Title: Salmo salar LOC106582147 (Splicing factor U2AF 35 kDa subunit isoform X1) [A0A1S3NYP7]

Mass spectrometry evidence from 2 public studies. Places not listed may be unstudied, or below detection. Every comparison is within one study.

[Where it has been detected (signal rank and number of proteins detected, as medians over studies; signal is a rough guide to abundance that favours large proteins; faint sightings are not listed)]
• pituitary gland  rank 590 of 9400 (1 study)
• cerebellum  rank 900 of 9300 (1 study)
• telencephalon  rank 1400 of 9700 (1 study)
• optic tectum  rank 1400 of 9400 (1 study)
• skin mucus  rank 560 of 860 (1 study)
• medulla oblongata  rank 2200 of 9100 (1 study)